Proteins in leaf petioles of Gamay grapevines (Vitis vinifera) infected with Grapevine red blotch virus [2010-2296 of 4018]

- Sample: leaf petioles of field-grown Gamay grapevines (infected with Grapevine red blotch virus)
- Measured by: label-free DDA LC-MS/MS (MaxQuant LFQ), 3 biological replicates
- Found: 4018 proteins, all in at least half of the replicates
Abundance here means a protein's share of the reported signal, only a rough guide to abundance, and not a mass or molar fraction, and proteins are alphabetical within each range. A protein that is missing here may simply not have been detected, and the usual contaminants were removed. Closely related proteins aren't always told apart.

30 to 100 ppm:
Gene	Name
A1Y2Z2	GDP-D-mannose pyrophosphorylase
CCS	Uncharacterized protein
cob2	Cytochrome b
DFR	Dihydroflavonol 4-reductase
sdh3	Succinate dehydrogenase subunit 3
VITISV_008675	Pectate lyase
VITISV_013713	Integrase catalytic domain-containing protein
VITISV_014506	Pectinesterase inhibitor domain-containing protein
VITISV_023017	SCP domain-containing protein
VITISV_027716	Ras-related protein RABC1
VITISV_032133	SEC1 family transport protein SLY1
VITISV_032191	RRM domain-containing protein
VITISV_033518	4-hydroxyphenylpyruvate dioxygenase
VIT_00s0184g00050	Endoplasmic reticulum transmembrane protein
VIT_00s0220g00030	Sm protein F
VIT_00s0231g00040	RIN4 pathogenic type III effector avirulence factor Avr cleavage site domain-containing protein
VIT_00s0373g00040	malate dehydrogenase
VIT_01s0010g00680	Histidine kinase/HSP90-like ATPase domain-containing protein
VIT_01s0011g00160	UDP-arabinopyranose mutase
VIT_01s0011g00750	Beta-glucosidase 40
VIT_01s0011g01460	MGS-like domain-containing protein
VIT_01s0011g01490	Protein kinase domain-containing protein
VIT_02s0025g00130	PLAC8 family protein
VIT_02s0025g00280	Histidine kinase/HSP90-like ATPase domain-containing protein
VIT_02s0025g02890	Large ribosomal subunit protein uL11c
VIT_02s0025g03100	mannitol dehydrogenase
VIT_02s0025g03780	Remorin
VIT_02s0154g00320	14 kDa proline-rich protein DC2.15
VIT_03s0017g01690	Uncharacterized protein
VIT_03s0063g01970	Globin domain-containing protein
VIT_03s0063g02120	NAD(P)H dehydrogenase (quinone)
VIT_03s0063g02560	phenylalanine--tRNA ligase
VIT_03s0063g02620	Uncharacterized protein
VIT_04s0008g00680	CXXC motif containing zinc binding protein
VIT_04s0008g06770	MI domain-containing protein
VIT_04s0023g01990	pantetheine-phosphate adenylyltransferase
VIT_04s0023g03520	Cold shock domain-containing protein 3
VIT_05s0020g01110	Pectin acetylesterase
VIT_05s0020g01980	Acyl carrier protein
VIT_05s0020g04590	acylaminoacyl-peptidase
VIT_05s0062g00130	Protein transport protein SEC23
VIT_05s0062g00980	NADP-dependent oxidoreductase domain-containing protein
VIT_06s0004g00980	Dirigent protein
VIT_06s0004g01220	Plastid lipid-associated protein/fibrillin conserved domain-containing protein
VIT_06s0004g01510	Lipoxygenase
VIT_06s0004g02330	assimilatory sulfite reductase (ferredoxin)
VIT_06s0004g08410	Bis(5'-adenosyl)-triphosphatase
VIT_06s0009g02770	RRM domain-containing protein
VIT_07s0005g00110	Rapid alkalinization factor
VIT_07s0005g01890	Patatin
VIT_07s0005g04860	Glutaredoxin domain-containing protein
VIT_07s0005g05670	DNA/RNA-binding protein Alba-like domain-containing protein
VIT_07s0005g06110	Agglutinin domain-containing protein
VIT_07s0031g02350	Auxilin-related protein 2
VIT_07s0104g00520	WPP domain-containing protein
VIT_08s0007g01680	Neutral ceramidase
VIT_08s0007g02840	Uncharacterized protein
VIT_08s0007g04470	VPS37 C-terminal domain-containing protein
VIT_08s0007g08390	Uncharacterized protein
VIT_08s0056g01640	Aconitase/3-isopropylmalate dehydratase large subunit alpha/beta/alpha domain-containing protein
VIT_08s0217g00020	ERBB-3 BINDING PROTEIN 1
VIT_09s0002g02200	Protein ROOT HAIR DEFECTIVE 3 homolog
VIT_09s0002g03390	Phosphotransferase
VIT_09s0002g04860	Arf-GAP domain-containing protein
VIT_09s0002g05250	Aminotransferase class I/classII large domain-containing protein
VIT_09s0002g06550	Signal peptidase I
VIT_09s0002g06660	RNA helicase
VIT_09s0002g08510	Expansin-B15
VIT_09s0018g00520	Phytocyanin domain-containing protein
VIT_09s0070g00380	Activator of Hsp90 ATPase AHSA1-like N-terminal domain-containing protein
VIT_09s0096g00090	Heat shock 70 kDa protein 17
VIT_10s0003g01360	Oryzain alpha chain
VIT_10s0003g01610	Ras-related protein RIC2
VIT_10s0003g03440	Uncharacterized protein
VIT_10s0116g00670	CTLH domain-containing protein
VIT_11s0016g02990	arginine--tRNA ligase
VIT_11s0016g03690	Uncharacterized protein
VIT_11s0037g00340	Homoserine kinase
VIT_11s0052g00400	Oligosaccharyltransferase complex subunit ostc
VIT_12s0028g03730	DUF1421 domain-containing protein
VIT_12s0035g01780	NADPH-dependent pterin aldehyde reductase
VIT_14s0006g03240	RCC1-like domain-containing protein
VIT_14s0060g00630	Pyrrolidone-carboxylate peptidase
VIT_14s0060g02160	ATP-dependent Clp protease proteolytic subunit
VIT_14s0060g02270	TCTP domain-containing protein
VIT_14s0068g01260	Mitochondrial phosphate carrier protein 3, mitochondrial
VIT_14s0068g01690	Transcription factor TCP20
VIT_14s0068g01950	Large ribosomal subunit protein bL27c
VIT_14s0108g00270	Aldose 1-epimerase
VIT_14s0108g00430	ABC transporter B family member 19
VIT_14s0128g00080	GDSL esterase/lipase
VIT_14s0128g00380	Protein YIPF
VIT_15s0046g01780	Large ribosomal subunit protein uL5c
VIT_15s0046g02010	Mitogen-activated protein kinase
VIT_15s0048g01850	GH16 domain-containing protein
VIT_15s0048g01890	Peroxisomal membrane protein 11C
VIT_15s0048g01990	Methyltransferase
VIT_16s0022g02340	fructokinase
VIT_16s0115g00340	Glycosyltransferase
VIT_17s0000g06430	Peptidyl-prolyl cis-trans isomerase
VIT_17s0000g08000	RNase III domain-containing protein
VIT_18s0001g03230	N-acyl-L-amino-acid amidohydrolase
VIT_18s0001g15360	PsbP C-terminal domain-containing protein
VIT_18s0072g00330	DNA/RNA-binding protein Alba-like domain-containing protein
VIT_18s0157g00200	Dehydrogenase/reductase SDR family member 12
VIT_19s0014g00290	UDP-glucose 4,6-dehydratase
VIT_19s0014g01330	Uroporphyrinogen decarboxylase
VIT_19s0014g01460	UBC core domain-containing protein
VIT_19s0014g03920	Ubiquitinyl hydrolase 1
VIT_19s0014g04630	non-specific serine/threonine protein kinase

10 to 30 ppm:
Gene	Protein
Aox2	Ubiquinol oxidase
CBL02	Calcineurin B-like protein 02
F3'H	Flavonoid-3-hydroxylase
GT3	Glycosyltransferase
ifrl1	NmrA-like domain-containing protein
psbE	Cytochrome b559 subunit alpha
PURA	Adenylosuccinate synthetase, chloroplastic
Q9S944	Vacuolar invertase 1, GIN1
rpl14	Large ribosomal subunit protein uL14c
VITISV_001775	methylcrotonoyl-CoA carboxylase
VITISV_007348	fructose-bisphosphatase
VITISV_015143	Uncharacterized protein
VITISV_015339	serine--tRNA ligase
VITISV_016129	Uncharacterized protein
VITISV_019556	ALOG domain-containing protein
VITISV_019852	Protein kinase domain-containing protein
VITISV_022591	FAS1 domain-containing protein
VITISV_024360	NTF2 domain-containing protein
VITISV_024946	Calcium-transporting ATPase
VITISV_025477	Bifunctional inhibitor/plant lipid transfer protein/seed storage helical domain-containing protein
VITISV_026634	Reactive Intermediate Deaminase A, chloroplastic
VITISV_027687	Uncharacterized protein
VITISV_027789	Suppressor of forked domain-containing protein
VITISV_028234	Multicopper oxidase LPR1
VITISV_028706	Casein kinase II subunit alpha
VITISV_030281	BURP domain-containing protein
VITISV_032501	EndoU domain-containing protein
VITISV_034303	Pectinesterase
VITISV_034969	ALOG domain-containing protein
VITISV_038204	Integrase catalytic domain-containing protein
VITISV_038831	GDSL esterase/lipase
VITISV_039730	Transcription factor CBF/NF-Y/archaeal histone domain-containing protein
VITISV_043311	MIF4G domain-containing protein
VITISV_044041	coproporphyrinogen oxidase
VIT_00s0174g00310	Uncharacterized protein
VIT_00s0199g00190	14-3-3 domain-containing protein
VIT_00s0204g00170	Light-harvesting complex-like protein 3 isotype 2, chloroplastic
VIT_00s0259g00180	Transcription factor CBF/NF-Y/archaeal histone domain-containing protein
VIT_00s0301g00190	beta-galactosidase
VIT_00s0340g00040	beta-N-acetylhexosaminidase
VIT_00s0370g00060	AB hydrolase-1 domain-containing protein
VIT_00s0386g00020	Cytochrome c oxidase subunit 6a, mitochondrial
VIT_00s1569g00010	Uncharacterized protein
VIT_00s2558g00010	Aminoacyl-tRNA synthetase class II (D/K/N) domain-containing protein
VIT_01s0010g02370	Signal recognition particle subunit SRP72
VIT_01s0010g03600	REF/SRPP-like protein
VIT_01s0010g03660	Uncharacterized protein
VIT_01s0011g00930	Peptidylprolyl isomerase
VIT_01s0011g01520	2,4-dienoyl-CoA reductase [(3E)-enoyl-CoA-producing]
VIT_01s0011g06130	Endoplasmic reticulum transmembrane protein
VIT_01s0026g00310	AP-1 complex subunit gamma
VIT_01s0026g02470	RING-CH-type domain-containing protein
VIT_01s0026g02620	Expansin
VIT_01s0127g00840	Single-stranded DNA binding protein Ssb-like OB fold domain-containing protein
VIT_01s0137g00710	Uncharacterized protein
VIT_01s0137g00720	GDSL esterase/lipase
VIT_01s0182g00020	non-specific serine/threonine protein kinase
VIT_02s0025g00310	Plectin/eS10 N-terminal domain-containing protein
VIT_02s0025g03550	non-specific serine/threonine protein kinase
VIT_02s0033g01120	Methyltransferase
VIT_03s0017g02240	X8 domain-containing protein
VIT_03s0038g04360	MPN domain-containing protein
VIT_03s0063g00360	Fucosyltransferase
VIT_03s0063g01360	DUF7798 domain-containing protein
VIT_03s0088g00570	Nitrogen regulatory protein P-II-like
VIT_03s0091g00240	Alpha-L-fucosidase 2
VIT_03s0091g00430	DM2 domain-containing protein
VIT_04s0008g00180	Malic enzyme
VIT_04s0008g02840	Putative gamma-glutamylcyclotransferase
VIT_04s0008g03800	La protein 1
VIT_04s0008g03900	Ribosomal protein L37
VIT_04s0008g05540	ENTH domain-containing protein
VIT_04s0008g06130	Homeobox protein knotted-1-like 3
VIT_04s0008g06640	Transmembrane 9 superfamily member
VIT_04s0023g02130	mannan endo-1,4-beta-mannosidase
VIT_05s0020g00840	Late embryogenesis abundant protein D-29
VIT_05s0020g01140	Large ribosomal subunit protein uL18c
VIT_05s0020g01440	CAP-Gly domain-containing linker protein 1
VIT_05s0020g04080	Acireductone dioxygenase 2
VIT_05s0049g00180	Delta(3)-Delta(2)-enoyl-CoA isomerase
VIT_05s0049g01130	NADP-dependent oxidoreductase domain-containing protein
VIT_05s0077g01250	Glycoside hydrolase family 19 catalytic domain-containing protein
VIT_05s0094g00550	Acyl-[acyl-carrier-protein] desaturase
VIT_05s0094g01240	EF-hand domain-containing protein
VIT_05s0094g01630	Apyrase 2
VIT_05s0102g01190	Calreticulin
VIT_06s0004g00410	Neprosin PEP catalytic domain-containing protein
VIT_06s0004g07380	Malonyl-CoA:ACP transacylase (MAT) domain-containing protein
VIT_06s0061g00410	ABC transporter domain-containing protein
VIT_06s0080g00800	Vesicle-associated membrane protein 714
VIT_07s0005g01100	Importin subunit alpha
VIT_07s0005g02590	Polygalacturonase
VIT_07s0005g03140	Peptidase A1 domain-containing protein
VIT_07s0005g03500	Mitochondrial inner membrane protease subunit 2
VIT_07s0104g00320	Glutathione peroxidase
VIT_07s0129g00610	FRIGIDA-like protein
VIT_07s0130g00170	Cleft lip and palate transmembrane protein 1-like
VIT_07s0130g00190	Protein suppressor of gene silencing 3
VIT_07s0141g00540	Monocopper oxidase-like protein SKU5
VIT_07s0141g00660	Signal recognition particle 9 kDa protein
VIT_08s0007g02270	LIMR family protein
VIT_08s0007g02960	PX domain-containing protein
VIT_08s0007g04740	Ras-related protein RABC2a
VIT_08s0007g08990	Uncharacterized protein
VIT_08s0032g00470	Beta-glucosidase BoGH3B
VIT_08s0032g00600	ubiquitinyl hydrolase 1
VIT_08s0040g01910	V-type proton ATPase subunit G
VIT_08s0056g00560	Protein RETICULATA-related 3, chloroplastic
VIT_08s0058g00880	TOM1-like protein 6
VIT_09s0002g00570	GDSL esterase/lipase 1
VIT_09s0018g01940	Pyruvate dehydrogenase E1 component subunit alpha
VIT_09s0054g00370	alpha-1,2-Mannosidase
VIT_09s0070g00030	MIR domain-containing protein
VIT_10s0003g01940	non-specific serine/threonine protein kinase
VIT_10s0003g02590	SH3 domain-containing protein
VIT_10s0003g03430	Uncharacterized protein
VIT_10s0071g00670	EF-hand domain-containing protein
VIT_10s0092g00050	Large ribosomal subunit protein bL17c
VIT_10s0092g00590	non-specific serine/threonine protein kinase
VIT_10s0116g01030	Stigma-specific STIG1-like protein 3
VIT_11s0016g00300	Pectinesterase
VIT_11s0016g03110	Mitochondrial import inner membrane translocase subunit TIM17-2
VIT_11s0016g03820	signal peptidase I
VIT_11s0016g04390	Uncharacterized protein
VIT_11s0052g00020	Ubiquitin-specific protease family C19-related protein
VIT_12s0034g01090	GOST seven transmembrane domain-containing protein
VIT_12s0035g01210	Cytochrome c domain-containing protein
VIT_12s0055g00780	Vacuolar protein sorting-associated protein 20-like 2
VIT_12s0059g02470	Peroxisome biogenesis protein 22
VIT_13s0019g03410	Peroxisomal nicotinamide adenine dinucleotide carrier
VIT_13s0019g04230	V-type proton ATPase subunit G
VIT_13s0064g00850	Ribosomal protein eL8/eL30/eS12/Gadd45 domain-containing protein
VIT_13s0067g00450	Pleckstrin-likey domain-containing protein 1
VIT_13s0067g01690	Methyltransferase
VIT_13s0067g02450	Uroporphyrinogen decarboxylase
VIT_13s0073g00580	Small nuclear ribonucleoprotein-associated protein
VIT_13s0156g00320	C3H1-type domain-containing protein
VIT_14s0006g02080	Protein-lysine N-methyltransferase VIT_14s0006g02080
VIT_14s0006g02720	Plastid hexose transporter
VIT_14s0030g00700	Trafficking protein particle complex subunit 6B
VIT_14s0060g01700	fumarate hydratase
VIT_14s0060g01720	Dormancy-associated protein-like 3
VIT_14s0068g01000	Aminopeptidase
VIT_14s0083g00450	Protein FLX-like 2
VIT_14s0108g00140	UBC core domain-containing protein
VIT_14s0108g00870	malate dehydrogenase
VIT_14s0128g00220	Signal peptidase complex subunit 3
VIT_15s0024g00700	Lysine--tRNA ligase
VIT_15s0048g00540	Golgi SNAP receptor complex member 1
VIT_16s0039g02550	Late embryogenesis abundant protein
VIT_16s0050g01050	PPPDE domain-containing protein
VIT_16s0098g00610	SAM domain-containing protein
VIT_16s0098g01280	Rhodanese domain-containing protein
VIT_17s0000g02250	FAD-binding domain-containing protein
VIT_17s0000g04820	BSD domain-containing protein
VIT_17s0000g05230	Uncharacterized protein
VIT_17s0000g07650	aminobutyraldehyde dehydrogenase
VIT_17s0000g07820	LIM domain-containing protein WLIM1
VIT_17s0000g07960	E2 ubiquitin-conjugating enzyme
VIT_17s0000g08390	1-deoxy-D-xylulose-5-phosphate reductoisomerase
VIT_17s0000g09810	Pectate lyase
VIT_17s0000g09910	CBBY-like protein
VIT_18s0001g03250	YbaK/aminoacyl-tRNA synthetase-associated domain-containing protein
VIT_18s0001g03850	30S ribosomal protein S13, chloroplastic
VIT_18s0001g04790	Peptidase A1 domain-containing protein
VIT_18s0001g06170	Protein EXORDIUM
VIT_18s0001g09150	Calcium-transporting ATPase
VIT_18s0001g13340	Purple acid phosphatase
VIT_18s0001g14310	Naringenin,2-oxoglutarate 3-dioxygenase
VIT_18s0117g00130	Inhibitor I9 domain-containing protein
VIT_18s0122g00460	CP12 domain-containing protein
VIT_18s0122g00700	AT-hook motif nuclear-localized protein
VIT_19s0014g00410	Uncharacterized protein
VIT_19s0014g04710	MORF/ORRM1/DAG-like MORF domain-containing protein
VIT_19s0015g01200	EF-hand domain-containing protein
VIT_19s0015g01690	Fe-S metabolism associated domain-containing protein
VIT_19s0027g00710	60S ribosomal protein L27